**Fanconi anemia group M protein (FANCM), Homo sapiens**

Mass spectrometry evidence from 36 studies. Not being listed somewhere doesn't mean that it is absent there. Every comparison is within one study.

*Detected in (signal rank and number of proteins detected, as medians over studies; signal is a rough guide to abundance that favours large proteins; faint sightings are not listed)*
cerebrospinal fluid | no. 530 of 1400 (2 studies, 510 to 560)
MO3.13 cells | no. 790 of 1700 (1 study)
hCMEC/D3 cells | no. 1200 of 3200 (1 study)
decidua | no. 1100 of 1900 (1 study)
WM239A cells | no. 3700 of 7200 (1 study)
induced pluripotent stem cells | no. 4200 of 8700 (2 studies, 3900 to 4500)
Flp-In T-REx 293 cells | no. 4500 of 8300 (1 study)
A549 cells (Homo sapiens with Influenza A virus) | no. 4500 of 8600 (1 study)
SUM159PT cells | no. 4300 of 7200 (1 study)
pericytes (Homo sapiens with Severe acute respiratory syndrome coronavirus 2) | no. 4200 of 6500 (1 study)
HEK293T cells | no. 4600 of 7400 (2 studies)
pericytes (Homo sapiens with Human immunodeficiency virus 1 with Severe acute respiratory syndrome coronavirus 2) | no. 4400 of 6500 (1 study)
pericytes | no. 4400 of 6500 (1 study)
D283 Med cells | no. 5700 of 9600 (1 study)

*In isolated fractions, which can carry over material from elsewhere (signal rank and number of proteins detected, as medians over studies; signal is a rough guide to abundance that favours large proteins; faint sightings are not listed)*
adipose-derived stem cells, culture medium | no. 150 of 700 (1 study)

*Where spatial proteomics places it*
nucleus | NCI-H2009 cells

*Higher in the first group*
day 7 of neuronal differentiation vs undifferentiated iPSCs [human KOLF2.1J iPSCs differentiated into neurons in culture]: quantified only in day 7 (n=5)
day 10 of neuronal differentiation vs undifferentiated iPSCs [human KOLF2.1J iPSCs differentiated into neurons in culture]: quantified only in day 10 (n=5)
day 14 of neuronal differentiation vs undifferentiated iPSCs [human KOLF2.1J iPSCs differentiated into neurons in culture]: quantified only in day 14 (n=5)
day 21 of neuronal differentiation vs undifferentiated iPSCs [human KOLF2.1J iPSCs differentiated into neurons in culture]: quantified only in day 21 (n=5)
day 28 of neuronal differentiation vs undifferentiated iPSCs [human KOLF2.1J iPSCs differentiated into neurons in culture]: quantified only in day 28 (n=5)
500 nM brequinar (24 h) vs DMSO [human PaTu-8902 pancreatic cancer cells]: 1.3x (n=3)

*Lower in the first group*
gefitinib (48 h) vs untreated, both with control siRNA [human A431 epidermoid carcinoma cells]: 1.7x (n=3)
Torin vs DMSO [cultured human cells (FamC set)]: 1.4x (n=4)
doxycycline-induced SPG7 E409Q vs uninduced (DMSO) [human HEK cells with inducible His-tagged SPG7]: 1.7x (n=5)
DMAG-17 (3 days) vs untreated [proliferative early-passage human IMR90 lung fibroblasts]: quantified only in untreated (n=3)
IFN-γ (48 h) vs no IFN-γ, both with PTP4A1 siRNA [human NCI-H1944 lung adenocarcinoma cells]: 1.5x (n=3)
compound T (48 h) vs DMSO [human NCI-H660 cells]: 1.6x (n=3)

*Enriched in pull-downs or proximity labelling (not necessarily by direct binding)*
MAFG miniTurbo pull-down (DMSO) vs NLS-miniTurbo control [streptavidin pull-downs of biotinylated proteins from human HEK293T cells expressing miniTurbo fusions]: quantified only in MAFG DMSO (n=2)
TurboID-RPA2 with blue light vs TurboID-mCherry-Cry2 with blue light [streptavidin pull-downs of biotinylated proteins from human U-2 OS cells expressing TurboID-RPA2-mCherry-Cry2 vs streptavidin pull-downs of biotinylated proteins from human U-2 OS cells expressing TurboID-mCherry-Cry2]: 6x (n=6, technical repeats)
TurboID-RPA2 dark vs TurboID-mCherry-Cry2 control [streptavidin pull-downs of biotinylated proteins from human U-2 OS cells expressing TurboID-RPA2-mCherry-Cry2 vs streptavidin pull-downs of biotinylated proteins from human U-2 OS cells expressing TurboID-mCherry-Cry2]: 3.6x (n=6, technical repeats)

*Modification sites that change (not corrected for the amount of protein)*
K813 acetylation (Q8IYD8): MS-275 (3 µM, 24 h) vs untreated [human HAP1 cells]: 1.3x higher (n=3)
S1276 phosphorylation (Q8IYD8): 10% serum (10 min) vs untreated [human ML-1 cells]: 7.8x lower (n=4)
S1322 phosphorylation (Q8IYD8): 30 min anti-IgM stimulation vs unstimulated, both with DMSO solvent [human BL-2 Burkitt lymphoma cells]: 1.5x higher (n=2)
S1322 phosphorylation (Q8IYD8): 10% serum (10 min) vs untreated [human DLD-1 cells]: 5.9x higher (n=4)
S1322 phosphorylation (Q8IYD8): 10% serum (10 min) vs untreated [human ML-1 cells]: 7.4x higher (n=4)
S1437 phosphorylation (Q8IYD8): copanlisib plus subasumstat (24 h) vs vehicle control (24 h) [human pancreatic ductal adenocarcinoma cells]: 2.1x lower (n=3)
S1673 and/or S1674 phosphorylation (Q8IYD8): LB-100 (4 µM, 12 h) vs untreated [human SW-480 colorectal adenocarcinoma cells]: 1.6x lower (n=4)
S34 phosphorylation (Q8IYD8): MRTX1257 (24 h) vs DMSO [human NCI-H358 lung cancer cells]: 1.6x lower (n=4)
S34 phosphorylation (Q8IYD8): MRTX1257 (24 h) vs DMSO [human MIA PaCa-2 pancreatic cancer cells]: 1.3x lower (n=4)
S34 phosphorylation (Q8IYD8): copanlisib (24 h) vs vehicle control (24 h) [human pancreatic ductal adenocarcinoma cells]: 2x lower (n=3)
S34 phosphorylation (Q8IYD8): copanlisib plus subasumstat (24 h) vs vehicle control (24 h) [human pancreatic ductal adenocarcinoma cells]: 1.9x lower (n=3)
S34 phosphorylation (Q8IYD8): DYRK1B-SFB overexpression (doxycycline, 36 h) vs DYRK1B control line [human RPE1 epithelial cells]: 6.9x lower (n=2)
S34 phosphorylation (Q8IYD8): MRTX1257 (24 h) vs DMSO [human SW837 colorectal cancer cells]: 1.4x lower (n=4)
S661 phosphorylation (Q8IYD8): glucagon vs vehicle [human hepatocellular carcinoma cells, phosphopeptide-enriched]: quantified only in glucagon (n=4)
S832 phosphorylation (Q8IYD8): cisplatin for 24 h vs untreated, V5-CT45 cells [human OVCAR5 ovarian cancer cells]: quantified only in CT45 untreated (n=4)
S832 phosphorylation (Q8IYD8): ionizing irradiation vs untreated, RNA-Bee lysis [human U2OS osteosarcoma cells]: 1.6x lower (n=3)